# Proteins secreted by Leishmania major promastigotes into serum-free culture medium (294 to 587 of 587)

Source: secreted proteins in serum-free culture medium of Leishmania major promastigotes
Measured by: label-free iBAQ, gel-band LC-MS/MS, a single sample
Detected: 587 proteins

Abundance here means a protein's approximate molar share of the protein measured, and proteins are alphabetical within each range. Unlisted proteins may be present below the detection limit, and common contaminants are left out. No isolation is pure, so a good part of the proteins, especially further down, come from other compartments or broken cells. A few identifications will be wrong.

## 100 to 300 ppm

| id | protein name |
| --- | --- |
| A0A088RST1 | Protein sorting protein, putative |
| A4H5S5 | Elongation factor-1 gamma |
| A4HRG4 | Ribosomal protein S7, putative |
| A4HVW6 | Uncharacterized protein |
| A4HYD4 | Uncharacterized protein |
| A4I1F4 | Aldehyde dehydrogenase, mitochondrial |
| A4I2T4 | Arginyl-tRNA synthetase, putative |
| A4I7K4 | ATP-dependent RNA helicase, putative |
| CGC21_12120 | Cytoskeleton-associated protein CAP5.5, putative |
| E9AHK3 | S-adenosylmethionine synthase |
| E9AHM8 | Heat shock protein 83-1 |
| E9AJB3 | Thioredoxin |
| E9BJ32 | Mitochondrial RNA binding protein 1 |
| E9BTK8 | Translation elongation factor 1-beta, putative |
| H1B/H1A | Probable proton ATPase 1B |
| LINJ_24_2150 | Transketolase |
| LIP | Large ribosomal subunit protein P2 |
| LMJF_04_0460 | Adenylosuccinate lyase |
| LMJF_05_0960 | Putative dipeptidyl-peptidase III |
| LMJF_18_0550 | Uncharacterized protein |
| LMJF_19_0280 | Putative sarcoplasmic reticulum glycoprotein |
| LMJF_19_1160 | Uncharacterized protein |
| LMJF_22_1460 | I/6 autoantigen-like protein |
| LMJF_27_0420 | Ribokinase |
| LMJF_34_2820 | Regulatory subunit of protein kinase a-like protein |
| LMJF_36_6750 | Putative prolyl oligopeptidase |
| LMXM_27_0670 | Putative amino acid permease |
| PGI | Glucose-6-phosphate isomerase |
| Q4KXL2 | Dipeptidylcarboxypeptidase |
| Q4Q5N2 | Miltefosine transporter beta subunit |
| Q4Q6S8 | Putative ATP synthase, epsilon chain |
| Q4Q7J2 | Putative RNA-binding protein |
| Q4Q8E6 | Glucose-regulated protein 78 |
| Q4Q9I9 | Methylmalonyl-coa epimerase-like protein |
| Q4QD86 | Band 7 domain-containing protein |
| Q4QDF0 | Glycosomal malate dehydrogenase |
| Q4QE62 | Putative translation initiation factor |
| Q4QEM2 | Paraflagellar rod protein 2C |
| Q4QGX6 | Uncharacterized protein |
| Q4QH98 | Putative rab1 small GTP-binding protein |
| Q4QHC3 | Putative small GTP-binding protein Rab11 |
| Q4QIK4 | Uncharacterized protein |
| Q4QIQ9 | Putative ATP-dependent DEAD/H RNA helicase |
| Q4QIW8 | TNase-like domain-containing protein |
| Q5MY89 | Putative replication protein A subunit 1 |
| RPS6 | Small ribosomal subunit protein eS6 |

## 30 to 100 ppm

| gene or accession | name |
| --- | --- |
| A0A1E1IRU1 | Uncharacterized protein |
| A0A1E1IS92 | Proliferative cell nuclear antigen (PCNA),putative |
| A0A1E1ISN0 | Putative cystathionine beta-synthase |
| A2CIQ7 | Fumarate hydratase |
| A4H3J2 | Putative delta-1-pyrroline-5-carboxylate dehydrogenase |
| A4HC04 | Putative RNA helicase |
| A4HCZ3 | T-complex protein 1 subunit gamma |
| A4HFL6 | Putative isovaleryl-coA dehydrogenase |
| A4HST3 | Putative 60S ribosomal protein L19 |
| A4HTS8 | EF-hand domain-containing protein |
| A4HU23 | Uncharacterized protein |
| A4HUD1 | Uncharacterized protein |
| A4HUL2 | Nucleoside phosphorylase-like protein |
| A4HWN3 | Phosphomevalonate kinase-like protein |
| A4HWZ0 | Sucrose-phosphate synthase-like protein |
| A4HXP7 | Activator of Hsp90 ATPase AHSA1-like N-terminal domain-containing protein |
| A4I0C2 | Acetyl-coenzyme A synthetase |
| A4I1Z8 | Protein disulfide isomerase, putative |
| A4I253 | Heat shock protein 70-related protein |
| A4I2Y7 | Glycosomal phosphoenolpyruvate carboxykinase, putative |
| A4I307 | GMP phosphodiesterase delta subunit domain-containing protein |
| A4I3X4 | Vacuolar ATP synthase subunit b, putative |
| A4I421 | Malate dehydrogenase |
| A4I512 | 2-hydroxy-3-oxopropionate reductase, putative |
| A4I594 | Uncharacterized protein |
| A4I5F6 | Pyridoxal kinase, putative |
| A4I633 | Uncharacterized protein |
| A4I6N8 | Putative N-acyl-L-amino acid amidohydrolase |
| A4I792 | Aldehyde reductase, putative |
| A4I7Y8 | Coatomer epsilon subunit, putative |
| A4I8P2 | Thiol-dependent reductase 1 |
| A4I8X9 | Uncharacterized protein |
| A4I9G2 | Beta prime cop protein, putative |
| A4IAT7 | ATP-dependent DEAD-box RNA helicase, putative |
| A4IAX3 | Proteasome activator protein pa26, putative |
| A4ICB5 | Prolyl oligopeptidase, putative |
| A4ID98 | ATP synthase, putative |
| A7YBW7 | Protein disulfide-isomerase |
| ALDH2 | Aldehyde dehydrogenase, mitochondrial |
| B8Y658 | C-1-tetrahydrofolate synthase, cytoplasmic, putative |
| CGC21_17240 | Mitochondrial RNA binding protein, putative |
| CGC21_28665 | Aminopeptidase, putative |
| CGC21_32995 | Carboxypeptidase, putative |
| cMDH | Malate dehydrogenase |
| DHODH | Dihydroorotate dehydrogenase |
| E9AC99 | Uncharacterized protein |
| E9ADV2 | 5-histidylcysteine sulfoxide synthase |
| E9AE09 | Nodulin-like domain-containing protein |
| E9AEW1 | Metallo-peptidase, Clan ME, Family M16 |
| E9AEW4 | Putative threonyl-tRNA synthetase |
| E9AFE7 | Cystathione gamma lyase, putative |
| E9AGK4 | Pyrroline-5-carboxylate reductase |
| E9AGR8 | p45 |
| E9AHJ2 | Putative paraflagellar rod protein 1D |
| E9AHU1 | Putative proteophosphoglycan ppg3 |
| E9AJB9 | Poly(A) export protein, putative |
| E9ARJ5 | Peroxisomal enoyl-coa hydratase, putative |
| E9ARQ2 | RING-type domain-containing protein |
| E9B3B0 | Putative chaperonin alpha subunit |
| E9B7B4 | Beta-eliminating lyase family protein |
| E9B9M3 | Vesicle-associated membrane protein, putative |
| E9BBK0 | Uncharacterized protein |
| E9BDS9 | UDP-glucose pyrophosphorylase |
| E9BF15 | Hemoglobin receptor |
| E9BLJ6 | p22 protein, putative |
| E9BPJ0 | Heat shock protein, putative |
| E9BUB1 | Glycyl tRNA synthetase, putative |
| E9BUU4 | Isoleucyl-tRNA synthetase, putative |
| FPPS | Farnesyl pyrophosphate synthase |
| FTHS | Formate--tetrahydrofolate ligase |
| INO1 | Inositol-3-phosphate synthase |
| LmjF11.0700 | ATPase ASNA1 homolog |
| LMJF_06_0030 | Uncharacterized protein |
| LMJF_11_1000 | Pyruvate, phosphate dikinase |
| LMJF_11_1160 | Sec16 Sec23-binding domain-containing protein |
| LMJF_13_1100 | Putative leucyl-tRNA synthetase |
| LMJF_16_0540 | Putative aspartate carbamoyltransferase |
| LMJF_20_1260 | Uncharacterized protein |
| LMJF_21_1580 | Nodulin-like domain-containing protein |
| LMJF_23_0840 | Uncharacterized protein |
| LMJF_26_1570 | Putative thimet oligopeptidase |
| LMJF_29_1070 | Putative ribosomal protein L1a |
| LMJF_29_2240 | Putative aminopeptidase |
| LMJF_32_0630 | AMMECR1 domain-containing protein |
| LMJF_32_0750 | Putative RNA binding protein |
| LMJF_32_3010 | Uncharacterized protein |
| LMJF_34_4340 | Proteasome subunit beta type |
| LMJF_36_0310 | Putative dolicholphosphate-mannose synthase |
| LMXM_05_0960 | Putative dipeptidyl-peptidase III (Metallo-peptidase, clan m-, family m49) |
| LMXM_10_0630 | Flagellar glycoprotein-like protein |
| LMXM_24_0140 | Ankyrin/TPR repeat protein |
| LMXM_30_0010 | Putative 5-methyltetrahydropteroyltriglutamate--homocyst ei nemethyltransferase |
| O97193 | FBP protein |
| O97220 | Tetratricopeptide repeat domain protein |
| P84066 | Putative D-tyrosyl-tRNA(Tyr) deacylase 2 |
| PYK | Pyruvate kinase |
| Q18L52 | Phosphogluconate dehydrogenase |
| Q27679 | Adenine phosphoribosyltransferase |
| Q4Q055 | Putative eukaryotic translation initiation factor 3 subunit 8 |
| Q4Q091 | Spindle assembly abnormal protein 6 N-terminal domain-containing protein |
| Q4Q0W8 | Uncharacterized protein |
| Q4Q3Z4 | Putative phosphoribosyl transferase |
| Q4Q557 | CSN8/PSMD8/EIF3K domain-containing protein |
| Q4Q5C3 | Mannose-6-phosphate isomerase |
| Q4Q5T1 | Uncharacterized protein |
| Q4Q608 | EGF-like domain-containing protein |
| Q4Q800 | Coatomer subunit gamma |
| Q4Q838 | Putative glycosomal membrane protein |
| Q4Q867 | Uncharacterized protein |
| Q4QA28 | Putative epsin |
| Q4QAC7 | Putative 3-oxoacyl-(Acyl-carrier protein) reductase |
| Q4QAQ6 | Malic enzyme |
| Q4QAU4 | Putative aspartate aminotransferase |
| Q4QC07 | Putative centromere/microtubule binding protein cbf5 |
| Q4QC87 | T-complex protein 1 subunit delta |
| Q4QDN8 | Plasma membrane ATPase |
| Q4QEZ5 | Protein tyrosine phosphatase-likie protein |
| Q4QH56 | Proteasome subunit alpha type |
| Q4QHL3 | Putative ribosomal protein l35a |
| Q4QIW9 | Putative deoxyribose-phosphate aldolase |
| Q4QJK0 | Putative small GTP-binding protein |
| Q53HX3 | Acetyltransferase-like protein |
| Q6WRI4 | Aromatic amino acid hydroxylase-like |
| Q711P7 | Putative trypanothione synthetase |
| Q95PT4 | Myo-inositol-1-phosphate synthase |
| Q9BJ51 | Phosphoglycerate kinase |
| Q9U4E3 | ADP-ribosylation factor-like 3A |
| S6CXR4 | RAC/AKT-like |
| tdr1 | Thiol-dependent reductase 1 |

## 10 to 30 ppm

| id | protein |
| --- | --- |
| A2CIM6 | Glucose-6-phosphate 1-dehydrogenase |
| A4H515 | Uncharacterized protein |
| A4H7C7 | Programmed cell death 6 protein-like protein |
| A4H9H6 | Phosphatase 2A Regulatory Subunit A helical domain-containing protein |
| A4HAU6 | Contig, possible fusion of chromosomes 20 and 34 |
| A4HCQ7 | Aldose 1-epimerase-like protein |
| A4HEB6 | Putative succinyl-CoA synthetase alpha subunit |
| A4HFB4 | 6-phosphogluconolactonase |
| A4HHL6 | Rab GDP dissociation inhibitor |
| A4HI66 | Importin subunit alpha |
| A4HIP7 | Putative valyl-tRNA synthetase |
| A4HK82 | Putative chaperonin containing t-complex protein |
| A4HSP6 | Uncharacterized protein |
| A4HSQ0 | ATP-binding cassette protein subfamily G, member 1 |
| A4HT18 | Coproporphyrinogen III oxidase |
| A4HWJ8 | 60S ribosomal protein L6 |
| A4HX65 | Uncharacterized protein |
| A4HXQ3 | Protein kinase, putative |
| A4HXZ5 | Putative prolyl-tRNA synthetase |
| A4HYS3 | Vesicle-fusing ATPase, putative |
| A4I1K7 | JAB1/MPN/MOV34 metalloenzyme domain-containing protein |
| A4I2S6 | T-complex protein 1, beta subunit, putative |
| A4I4X0 | Serine/threonine-protein kinase, putative |
| A4I574 | Aspartyl-tRNA synthetase, putative |
| A4IDT2 | Uncharacterized protein |
| E8NHS7 | WGS CADB00000000 data, contig 99 |
| E9ACE5 | ATP-dependent Clp protease subunit, heat shock protein 78 (HSP78), putative |
| E9AD74 | Putative ATP-binding cassette protein subfamily A,member 8 |
| E9ADY5 | ATP-dependent Clp protease subunit, heat shock protein 100 (HSP100), putative |
| E9AF18 | Ribosomal protein L32-like protein |
| E9AQ26 | Uncharacterized protein |
| E9AYZ5 | Putative isovaleryl-coA dehydrogenase |
| E9B9B9 | Peptide methionine sulfoxide reductase-like |
| E9BD51 | Cystathionine beta-synthase |
| E9BF75 | Methionyl-tRNA synthetase, putative |
| E9BJ08 | 2-oxoglutarate dehydrogenase subunit, putative |
| E9BRE0 | Uncharacterized protein |
| E9BU72 | 2-oxoglutarate dehydrogenase E1 component, putative |
| LMJF_03_0230 | Putative long chain fatty Acyl CoA synthetase |
| LMJF_07_0820 | Uncharacterized protein |
| LMJF_19_0220 | Putative polyprenyl synthase |
| LMJF_22_1540 | Alanine--tRNA ligase |
| LMJF_27_1310 | Putative arginyl-tRNA synthetase |
| LMJF_34_0460 | Uncharacterized protein |
| LMJF_36_3840 | Putative glycyl tRNA synthetase |
| LMXM_01_0480 | Beta eliminating lyase,putative |
| LMXM_02_0550 | Uncharacterized protein |
| LMXM_32_2540 | Putative carboxypeptidase |
| LPG3 | Endoplasmin homolog |
| Q4Q4N5 | Myosin XXI |
| Q4Q6V8 | MORN repeat-containing protein 1 |
| Q4Q822 | Dihydrolipoamide acetyltransferase component of pyruvate dehydrogenase complex |
| Q4Q871 | Putative X-pro, dipeptidyl-peptidase,serine peptidase, Clan SC, family S15 |
| Q4Q8L4 | VPS37 C-terminal domain-containing protein |
| Q4Q939 | Trifunctional enzyme alpha subunit, mitochondrial-like protein |
| Q4Q9Y4 | MGT2 magnesium transporter |
| Q4QA41 | Scd6-like Sm domain containing protein |
| Q4QDF7 | Putative extracellular receptor |
| Q4QEI0 | Receptor-type adenylate cyclase b |
| Q4QF95 | Putative ATP-binding cassette protein subfamily G,member 4 |
| Q4QFG7 | protein-serine/threonine phosphatase |
| Q4QFU6 | Uncharacterized protein |
| Q4QHR7 | Putative eukaryotic translation initiation factor 2 subunit |
| Q4QJ20 | Putative 60S ribosomal protein L23a |

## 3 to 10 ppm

| id | name |
| --- | --- |
| A4H3W5 | Adenylosuccinate lyase |
| A4H6S6 | Plus3 domain-containing protein |
| A4HFY0 | Putative branched-chain amino acid aminotransferase |
| A4HIN8 | Eukaryotic translation initiation factor 3 subunit 7-like protein |
| A4HWA1 | Uncharacterized protein |
| A4HX05 | Stealth protein CR3 conserved region 3 domain-containing protein |
| A4I4S5 | Rab GDP dissociation inhibitor |
| A4I7R1 | Uncharacterized protein |
| A4I8C5 | Uncharacterized protein |
| A4IAJ9 | Uncharacterized protein |
| E9AD26 | Putative calpain-like cysteine peptidase |
| E9ADL4 | Proteasome regulatory non-ATPase subunit, putative |
| E9AFD0 | Putative ubiquitin-activating enzyme e1 |
| E9AHH5 | Putative major surface protease gp63 |
| E9ALH7 | Putative 60S ribosomal protein L13 |
| E9ALJ3 | Enoyl-CoA hydratase/isomerase-like protein |
| E9AP82 | Uncharacterized protein |
| E9ARD7 | Receptor-type adenylate cyclase a |
| E9B258 | TerD domain-containing protein |
| E9B3J9 | Uncharacterized protein |
| E9BCP9 | Fucose kinase, putative |
| E9BE21 | Kinesin-like protein |
| E9BET8 | Coatomer subunit beta |
| E9BSE8 | Acyl-CoA dehydrogenase, putative |
| E9BSZ7 | Hsp70 family protein |
| E9BTM9 | Clathrin heavy chain |
| F0V663 | Uncharacterized protein orf1 |
| LinJ13.1120 | Adenylosuccinate synthetase |
| LINJ_05_0380 | Putative microtubule-associated protein |
| LMJF_29_2190 | Membrane-associated protein |
| LMJF_31_0010 | 5-methyltetrahydropteroyltriglutamate-homocystein e S-methyltransferase |
| LMJF_36_5100 | Uncharacterized protein |
| LMXM_29_0660 | PDZ domain-containing protein |
| Q4Q2B0 | Coatomer subunit alpha |
| Q4Q3F9 | Putative importin beta-1 subunit |
| Q4Q3V7 | Putative udp-glc 4-epimerase |
| Q4Q6X7 | Putative valyl-tRNA synthetase |
| Q4Q893 | Putative proteasome regulatory non-ATP-ase subunit 2 |
| Q4Q9I8 | Putative glycine dehydrogenase |
| Q4QAT9 | Ubiquitin carboxyl-terminal hydrolase |
| Q4QHJ7 | Putative nucleolar protein |
| Q4QIC8 | Uncharacterized protein |
| Q9U0T9 | Putative calpain-like cysteine peptidase |

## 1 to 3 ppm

| gene or accession | protein name |
| --- | --- |
| A4HMX3 | Putative ubiquitin-activating enzyme e1 |
| A4I2N6 | Putative calpain-like cysteine peptidase |
| E9AM64 | Uncharacterized protein |
| E9ASQ6 | Transitional endoplasmic reticulum ATPase, putative |
| E9AXX5 | PH domain-containing protein |
| LMJF_26_1950 | Putative mitotubule-associated protein Gb4 |
| Q4Q6V0 | Putative CAS/CSE/importin domain protein |
| Q4QCD3 | CCR4-NOT transcription complex subunit 1 |
| Q4QDK4 | Membrane-associated protein |
| Q4QE93 | Mak10 subunit, NatC N(Alpha)-terminal acetyltransferase |
| Q4QIT4 | Pitrilysin-like metalloprotease |

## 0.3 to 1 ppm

| gene or accession | protein |
| --- | --- |
| A4HFH6 | Putative calpain-like cysteine peptidase |